## RENBP N-acylglucosamine 2-epimerase, Homo sapiens

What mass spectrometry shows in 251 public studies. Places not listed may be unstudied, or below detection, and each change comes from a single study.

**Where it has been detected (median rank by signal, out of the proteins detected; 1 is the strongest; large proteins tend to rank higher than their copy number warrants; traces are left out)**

adipose tissue mast cells  no. 150 of 3000 (1 study)
skin mast cells  no. 190 of 2900 (1 study)
skin-derived mast cells  no. 230 of 4100 (1 study)
OMM2.5 cells  no. 340 of 3400 (1 study)
microglia  no. 500 of 7200 (1 study)
pancreatic stroma  no. 640 of 5300 (1 study)
platelets  no. 680 of 3500 (5 studies, 520 to 2300)
tubulointerstitium  no. 440 of 1300 (1 study)
iPSC-derived macrophages  no. 850 of 4500 (4 studies, 770 to 930)
kidney tubules  no. 920 of 5000 (1 study)
kidney  no. 710 of 2800 (8 studies, middle half 480 to 890)
kidney cortex  no. 950 of 4600 (2 studies, 860 to 1000)
monocyte-derived macrophages  no. 1000 of 5000 (8 studies, middle half 730 to 1500)
blood platelets  no. 730 of 2600 (4 studies, 410 to 910)
circulating osteoprogenitor cells  no. 780 of 2900 (1 study)
exocrine pancreas parenchyma  no. 1100 of 5900 (1 study)
melanoma  no. 1300 of 7300 (3 studies, 1000 to 1500)
UPMD2 cells  no. 890 of 3200 (1 study)
iPSC-derived microglia  no. 1100 of 4800 (4 studies, 87 to 3700)
JeKo-1 cells  no. 1300 of 5500 (1 study)
kidney tubulointerstitium  no. 1400 of 6800 (1 study)
MUTZ-3 cells  no. 1100 of 4200 (1 study)
macrophages  no. 1000 of 3600 (2 studies, 990 to 1100)
MNT-1 cells  no. 1400 of 5800 (2 studies, 250 to 2500)
colon organoids  no. 1600 of 7400 (1 study)
WM239A cells  no. 1600 of 7200 (1 study)
HEL cells  no. 1500 of 5500 (1 study)
pelvis bone marrow  no. 1500 of 5500 (1 study)
synovial membrane  no. 1800 of 7000 (1 study)
oral squamous cell carcinoma  no. 1500 of 4600 (1 study)
lung  no. 2000 of 7300 (4 studies, 1500 to 2600)
olfactory bulb  no. 1400 of 3300 (1 study)
UPMM2 cells  no. 1300 of 3000 (1 study)
92-1 cells  no. 1400 of 2900 (1 study)
peripheral blood mononuclear cells  no. 2000 of 6300 (3 studies, 1400 to 3200)
UPMM3 cells  no. 1400 of 3200 (1 study)
carotid atherosclerotic plaque  no. 1700 of 4400 (1 study)
U937 cells  no. 1800 of 4600 (4 studies, 1500 to 1900)
pelvis  no. 1900 of 5400 (1 study)
monocytes (Homo sapiens with Zika virus)  no. 1400 of 2800 (1 study)
medulla oblongata  no. 1500 of 2900 (1 study)
intermediate monocytes  no. 1700 of 4100 (1 study)
white matter  no. 1600 of 3600 (1 study)
OMM2.3 cells  no. 1600 of 3300 (1 study)
brainstem  no. 1800 of 4000 (1 study)
bronchoalveolar lavage fluid  no. 1600 of 3200 (2 studies, 1200 to 2000)
THP-1 macrophages  no. 2000 of 4900 (7 studies, 1600 to 3300)
vertebra  no. 2300 of 5700 (1 study)
aortic valve  no. 1900 of 3800 (1 study)
skin  no. 2200 of 5000 (4 studies, 1500 to 2700)
iPSC-derived dopaminergic neurons  no. 2900 of 8800 (1 study)
urine  no. 1400 of 2100 (2 studies, 1400 to 1500)
vertebra bone marrow  no. 2300 of 5400 (1 study)
iris  no. 1600 of 2800 (1 study)
pancreatic neuroendocrine neoplasm  no. 2600 of 7000 (1 study)
thrombus  no. 1500 of 2300 (1 study)
Burkitt lymphoma tumor  no. 2200 of 4900 (1 study)
Mono-Mac-6 cells  no. 2500 of 6000 (1 study)
451Lu cells  no. 2100 of 4000 (1 study)
tumor interstitial fluid  no. 1600 of 2200 (1 study)
thoracic aorta  no. 2700 of 6800 (1 study)
tumor-associated macrophages  no. 2200 of 4700 (2 studies, 740 to 3700)
blood neutrophils  no. 2100 of 4000 (6 studies, 1000 to 2600)
B cells  no. 2300 of 4900 (2 studies, 1300 to 3400)
frontal cortex  no. 2500 of 5500 (2 studies, 2300 to 2700)
liver metastasis  no. 2800 of 7000 (1 study)
MEG-01 cells  no. 2900 of 7300 (2 studies, 1300 to 4400)
retinal pigment epithelium  no. 2800 of 7100 (1 study)
MM.1S cells  no. 2800 of 6900 (4 studies, 2600 to 4200)
skull bone marrow  no. 2200 of 4300 (1 study)
OCI cells  no. 1800 of 2600 (1 study)
melanoma tumor  no. 1800 of 2700 (1 study)
K562 cells  no. 2900 of 7000 (9 studies, middle half 1800 to 3600)
breast tumor  no. 2400 of 4800 (2 studies, 1900 to 2900)
pleura  no. 2600 of 5500 (1 study)
neutrophils  no. 1900 of 3100 (4 studies, 1500 to 2300)
choroid plexus organoids  no. 2800 of 6300 (1 study)
lung tumor  no. 2900 of 6600 (3 studies, 1800 to 3200)
3D bone model  no. 2100 of 3300 (1 study)
anterior lens capsule  no. 2600 of 5500 (1 study)
monocytes  no. 2000 of 3000 (3 studies, 1400 to 2000)
gingival fibroblasts (Homo sapiens with Human alphaherpesvirus 1)  no. 2600 of 5200 (1 study)
pancreatic tumor  no. 3300 of 8200 (2 studies, 3100 to 3500)
low-density neutrophils  no. 2000 of 3100 (1 study)
THP-1 cells  no. 2300 of 3900 (7 studies, 1200 to 3100)
substantia nigra  no. 2700 of 5200 (1 study)
subcutaneous adipose tissue  no. 2600 of 4800 (2 studies)
HAP1 cells  no. 3400 of 8100 (4 studies, 3300 to 3900)
MelJuSo cells  no. 3100 of 6700 (1 study)
hematopoietic stem cells  no. 2200 of 3500 (1 study)
skull  no. 2500 of 4200 (2 studies, 1900 to 3100)
meninges  no. 2100 of 3100 (1 study)
HCCLM3 cells  no. 2900 of 5800 (1 study)
bone marrow plasma cells  no. 3000 of 5900 (1 study)
hippocampus  no. 2800 of 5300 (1 study)
cortical organoids  no. 2700 of 4900 (1 study)
imBMEP-A cells  no. 2300 of 3500 (1 study)
perirhinal cortex  no. 2700 of 4900 (1 study)
brain  no. 2900 of 5500 (2 studies, 1800 to 4000)
CA1 region of hippocampus  no. 2900 of 5300 (1 study)
tumor  no. 3200 of 6200 (1 study)
THP-1 macrophages (Homo sapiens with Vaccinia virus)  no. 3500 of 7200 (1 study)
liver  no. 3000 of 5200 (10 studies, middle half 2900 to 3700)
cerebral organoids  no. 3500 of 6900 (2 studies, 2500 to 4400)
colon mucosa  no. 2700 of 4200 (1 study)
monocyte-derived mature dendritic cells  no. 2600 of 3800 (1 study)
mature monocyte-derived dendritic cells  no. 2600 of 3800 (1 study)
colon  no. 2800 of 4400 (3 studies, 850 to 4000)
mature monocyte-derived dendritic cells (Homo sapiens with human herpesvirus 2)  no. 2700 of 3800 (1 study)
T cells  no. 2900 of 4400 (1 study)
22Rv1 cells  no. 3700 of 7300 (1 study)
SK-MEL-239 cells  no. 3000 of 4700 (1 study)
trophectoderm-like cells  no. 4100 of 8600 (1 study)
colorectal tumor  no. 4500 of 10000 (1 study)
K029A cells  no. 3700 of 6600 (1 study)
breast  no. 3700 of 6600 (2 studies, 3600 to 3800)
midbrain organoids  no. 3600 of 6300 (1 study)
Ewing sarcoma cells  no. 3900 of 7300 (1 study)
UT-7 cells  no. 3500 of 5900 (1 study)
GSC456 glioblastoma stem cells  no. 3900 of 7000 (1 study)
kidney tubular epithelial cells  no. 4500 of 9200 (1 study)
SK-MEL-2 cells  no. 3800 of 6600 (1 study)
MM6 cells  no. 3600 of 5900 (1 study)
iPSC-derived myoblasts  no. 3600 of 5700 (1 study)
adrenal gland  no. 4000 of 6900 (2 studies, 3800 to 4300)
MEL202 R625G-DEG cells  no. 4400 of 7900 (1 study)
glioblastoma  no. 4600 of 8300 (2 studies, 3100 to 6000)
medulloblastoma  no. 4500 of 8200 (1 study)
medulloblastoma tumor  no. 4600 of 8300 (1 study)
embryoid bodies  no. 5000 of 9500 (1 study)
H460 cells  no. 4200 of 6500 (1 study)
Merkel cell carcinoma xenograft tumor (Homo sapiens with Mus musculus)  no. 5500 of 11000 (1 study)
SET-2 cells  no. 4100 of 5900 (1 study)
renal proximal tubular epithelial cells (Homo sapiens with BK polyomavirus)  no. 4300 of 6400 (1 study)
mobilized peripheral blood CD34+ cells  no. 4900 of 8300 (1 study)
prefrontal cortex  no. 5000 of 8500 (1 study)
renal proximal tubular epithelial cells  no. 4300 of 6400 (1 study)
iPSC-derived midbrain progenitor cells  no. 4400 of 6700 (1 study)
head and neck squamous cell carcinoma tumor  no. 5400 of 9200 (1 study)
KBM-7 cells  no. 5000 of 7500 (1 study)
ovarian tumor  no. 5300 of 8100 (2 studies, 5100 to 5600)
SEM cells  no. 5400 of 8100 (1 study)
NALM-6 cells  no. 5500 of 8100 (1 study)
HFFF-TERT fibroblasts (Homo sapiens with Human betaherpesvirus 5)  no. 5400 of 7800 (1 study)
leukemic stem/progenitor cells  no. 5400 of 7800 (1 study)
embryonic stem cells  no. 5900 of 9200 (2 studies, 5200 to 6600)

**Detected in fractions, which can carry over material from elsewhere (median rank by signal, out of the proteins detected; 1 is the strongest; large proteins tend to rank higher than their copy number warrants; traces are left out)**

platelets, secretome  no. 540 of 1900 (1 study)
hippocampus, RIPA buffer extract  no. 830 of 4200 (1 study)
metastatic melanoma tissue, extracellular vesicles  no. 1800 of 6000 (1 study)

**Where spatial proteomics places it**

cytosol  HEK293 cells

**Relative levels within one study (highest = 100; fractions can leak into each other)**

skin cancer cell lines 100, haematopoietic and lymphoid cancer cell lines 46, central nervous system cancer cell lines 34, bone cancer cell lines 33, down to pleura cancer cell lines 12
HCC2157 cells 100, HCC1599 cells 73, SUM185PE cells 27, BT-549 cells 24, down to HCC1937 cells 21
embryoid bodies 100, embryonic stem cells 66, foreskin fibroblasts 43
U-937 cells 100, Mono-Mac-6 cells 64, MM6 cells 29, UT-7 cells 28, down to PL-21 cells 5
SK-MEL-3 cells 100, SH-4 cells 79, SK-MEL-1 cells 65, G-361 cells 12, down to RPMI-7951 cells 1
COG-LL-355h cells 100, PEER cells 88, Kasumi-10 cells 76, COG-LL-394h cells 56, down to Jurkat cells 9
SK-MEL-2 cells 100, K562 cells 59
U266 cells extracellular vesicles 100, MM.1S cells extracellular vesicles 7

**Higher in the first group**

brain tissue from human donors; c9+FTLD-TDP vs healthy control: 1.6x (n=10)
human CHLA-10 Ewing sarcoma cells with doxycycline-inducible EWSR1-FLI1 shRNA; doxycycline-induced EWSR1-FLI1 knockdown vs untreated: 1.9x (n=3)
10-week cortical organoids differentiated from human induced pluripotent stem cells vs human induced pluripotent stem cells (UCLiOO017-A-1 line); cortical organoids (BrainPhys medium) vs undifferentiated iPSCs: 3.8x (n=3)
embryoid bodies differentiated from human H9 embryonic stem cells vs human H9 embryonic stem cells; embryoid body differentiation vs undifferentiated stem cells: 1.4x (n=3)
embryoid bodies differentiated from human HS980 embryonic stem cells vs human HS980 embryonic stem cells; embryoid body differentiation vs undifferentiated stem cells: 1.5x (n=3)
FACS-sorted erythroid cells from in vitro differentiation of human CD34+ hematopoietic stem and progenitor cells; orthochromatic stage vs polychromatophilic stage: 1.5x (n=4)
human H460 lung cancer cells; TM9SF2 knockdown vs non-targeting shRNA control: 1.7x (n=3)
human HCC827 lung adenocarcinoma cells; gefitinib-resistant HCC827/GR vs parental HCC827: 2.1x (n=3)
human HL-60 clone 15 cells; sodium butyrate (0.5 mM, 5 days) vs undifferentiated: 3.4x (n=4)
human HL-60 clone 15 cells; sodium butyrate plus IL-5 (5 days) vs undifferentiated: 3.4x (n=4)
human imBMEP-A immortalized bone marrow erythroid progenitor cells; day 7 vs day 0 of differentiation: 1.5x (n=8)
human induced pluripotent stem cells differentiated into keratinocytes in culture; day 17 of differentiation vs day 0: 1.6x (n=5)
human Ff-I01 iPSCs differentiated into hepatocyte-like cells in 2D culture; day 4 of differentiation vs day 0 iPSCs: 5.4x (n=2)
human Ff-I01 iPSCs differentiated into hepatocyte-like cells in 2D culture; day 7 of differentiation vs day 0 iPSCs: 1.6x (n=3)
human Ff-I01 iPSCs differentiated into hepatocyte-like cells in 2D culture; day 21 of differentiation vs day 0 iPSCs: 4.6x (n=3)
human K562 cells with SNORD91A gene inactivated; PMA vs untreated, in SNORD91A-inactivated cells: 1.7x (n=4)
formalin-fixed paraffin-embedded liver tissue from patients with hepatocellular carcinoma; lymphocyte-rich hepatocellular carcinoma vs adjacent normal tissue: 5.1x (n=13)
monocyte-derived myeloid cells from healthy human blood donors vs monocytes from healthy human blood donors; M1 macrophages vs monocytes: 2.3x (n=3)
monocyte-derived myeloid cells from healthy human blood donors vs monocytes from healthy human blood donors; M2 macrophages vs monocytes: 2.5x (n=3)
primary human monocyte-derived macrophages differentiated in vitro from blood CD14+ monocytes; M2a (M-CSF, then IL-4 and IL-13) vs M1 (GM-CSF, then LPS and IFN-γ): 4x (n=4)
primary human monocyte-derived macrophages differentiated in vitro from blood CD14+ monocytes; M2c (M-CSF, then IL-10) vs M1 (GM-CSF, then LPS and IFN-γ): 3.5x (n=4)
human ReNcell neural stem cells differentiated into neurons; day 3 vs day 0 of neuronal induction, 2D culture: 5.4x (n=2)
human ReNcell neural stem cells differentiated into neurons; day 8 vs day 0 of neuronal induction, 2D culture: 5.6x (n=2)
human ReNcell neural stem cells differentiated into neurons; day 18 vs day 0 of neuronal induction, 2D culture: 10x (n=2)
human ReNcell neural stem cells differentiated into neurons; day 3 vs day 0 of neuronal induction, 3D culture: 2x (n=2)
human ReNcell neural stem cells differentiated into neurons; day 18 vs day 0 of neuronal induction, 3D culture: 1.8x (n=2)
in vitro differentiated human SGBS adipocytes; 10 µM TBBPA vs DMSO (8 days): 4.6x (n=4)
in vitro differentiated human SGBS adipocytes; 10 µM TCBPA vs DMSO (8 days): 3x (n=4)
post-mortem middle temporal lobe grey matter from human donors; early-onset Alzheimer's disease vs age-matched cognitively unimpaired younger controls: 2.3x (n=11)
post-mortem middle temporal lobe grey matter from human donors; late-onset Alzheimer's disease vs age-matched cognitively unimpaired older controls: 1.6x (n=31)
PMA-differentiated human THP-1 macrophages vs human THP-1 cells; PMA-differentiated M0 macrophages vs undifferentiated THP-1 monocytes: 5.3x (n=3)
human U1 promonocytic cells latently infected with HIV-1; DON vs untreated: 1.3x (n=3)
human U1 promonocytic cells latently infected with HIV-1; DON plus prostratin vs untreated: 1.3x (n=3)
extracellular vesicles from human U266 multiple myeloma cells vs extracellular vesicles from human MM.1s multiple myeloma cells; U266 EVs vs MM.1s EVs: 14x (n=3)
human VCaP prostate cancer cells after 2 days in hormone-deprived medium; 1 nM R1881 for 28 h vs DMSO: 2.2x (n=3)

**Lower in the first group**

human A549 lung adenocarcinoma cells; dexamethasone (1 µM, 48 h) vs untreated: 2.2x (n=4)
extracellular vesicles isolated from human amniotic fluid; term vs second trimester gestation: 6.7x (n=6)
primary B cells isolated from human peripheral blood and cultured; EBV infection (4 days) vs uninfected: 1.5x (n=3)
primary B cells isolated from human peripheral blood and cultured; EBV infection (7 days) vs uninfected: 1.5x (n=3)
primary B cells isolated from human peripheral blood and cultured; EBV infection (14 days) vs uninfected: 1.8x (n=3)
primary B cells isolated from human peripheral blood and cultured; EBV infection (28 days) vs uninfected: 2.3x (n=3)
colon tissue of patients with metastatic colorectal cancer; primary colorectal carcinoma vs normal adjacent mucosa: 2.6x (n=4)
colon tissue from colorectal cancer patients; colorectal cancer tumor vs adjacent normal tissue: 1.9x (n=45)
human induced pluripotent stem cells differentiated into keratinocytes in culture; passage 0 vs day 17 of differentiation: 3.3x (n=5)
human K029A melanoma cells; chronic BRAF-inhibitor resistant vs parental, both DMSO-treated: 16x (n=3)
adjacent non-tumour kidney tissue from patients with chromophobe renal cell carcinoma; chromophobe renal cell carcinoma tumour vs adjacent healthy kidney tissue: 3.2x (n=10)
surface proteins of human monocyte-derived macrophages differentiated in culture from CD14+ blood monocytes; interleukin-4 (M2a polarisation) vs M-CSF-only control: 1.7x (n=2)
in vitro polarized macrophages derived from blood monocytes of healthy donors; M1 polarization (LPS + IFN-gamma) vs M2 polarization (IL-4 + IL-13): 2.4x (n=3)
monocyte-derived myeloid cells from healthy human blood donors; CAF-induced MDSC vs immature dendritic cells: 1.8x (n=3)
human induced pluripotent stem cell-derived retinal pigment epithelium monolayers; 48 h after enzymatic dissociation vs undissociated monolayer: 1.4x (n=3)
human pluripotent stem cells differentiating into cerebral organoids; 4 days vs 0 min of differentiation: 1.9x (n=4)
in vitro stimulated primary human T cells; chronic vs acute stimulation at day 8: 2.9x (n=3)
culture supernatant of human THP-1 cells; TNF plus cycloheximide (24 h) vs before treatment: 1.9x (n=4)
human naive pluripotent stem cells differentiated in 2D culture toward trophectoderm; 2% DMSO vs N2B27 medium without DMSO: 2.8x
culture supernatant of human U937 cells; TNF plus Smac mimetic plus IDN-6556 (3 h) vs untreated: 2.2x (n=4)
culture supernatant of human U937 cells; TNF plus Smac mimetic plus IDN-6556 (7 h) vs untreated: 2.6x (n=4)
human UM-Chor1 chordoma cells expressing Cas9; TBXT-inhibiting DARPin D4 vs control DARPin E3_5, both with non-targeting sgRNA: 5x (n=3)
human UM-Chor1 chordoma cells expressing Cas9; TBXT-inhibiting DARPin D4 vs control DARPin E3_5, both with IGFBP3 knockout: 4.8x (n=3)

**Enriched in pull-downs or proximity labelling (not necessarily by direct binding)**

streptavidin pull-downs of biotinylated proteins from human MRC-5/hTERT lung fibroblasts expressing TurboID fusions; IFNAR1-TurboID vs Lyn11-GFP-TurboID, both with IFN-α2 for 20 min: quantified only in IFNAR1 20 min (n=3)
streptavidin pull-downs of biotinylated proteins from human MRC-5/hTERT lung fibroblasts expressing TurboID fusions; IFNAR1-TurboID vs Lyn11-GFP-TurboID, both with IFN-α2 for 60 min: quantified only in IFNAR1 60 min (n=3)

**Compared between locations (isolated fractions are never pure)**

Homo sapiens; primary adipocytes vs stromal vascular fraction: 1.9x lower (n=7)
archival FFPE triple-negative breast cancer tissue, laser-microdissected cellular neighborhoods; immune-enriched vs tumor-enriched cellular neighborhood: quantified only in immune-enriched (n=4)
Homo sapiens CD4+ T cells; nucleus vs cytosol, resting cells: 5.6x lower (n=3)
Homo sapiens CD4+ T cells; membrane/organelle fraction vs cytosol, resting cells: 3.2x lower (n=3)
Homo sapiens; low-density vs normal-density neutrophils, both from G-CSF-treated donors: 3.2x lower (n=6)
Homo sapiens; skull vs pelvis: 1.9x lower (n=15)
Homo sapiens; skull vs vertebra: 1.6x lower (n=15)

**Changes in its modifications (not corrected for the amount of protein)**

K126 acetylation (P51606): human HAP1 cells; HDAC3 knockout with catalytically inactive HDAC3 vs wild type: 2.5x higher (n=3)
S416 phosphorylation (P51606): human SW837 colorectal cancer cells; MRTX1257 (72 h) vs DMSO: 2x higher (n=4)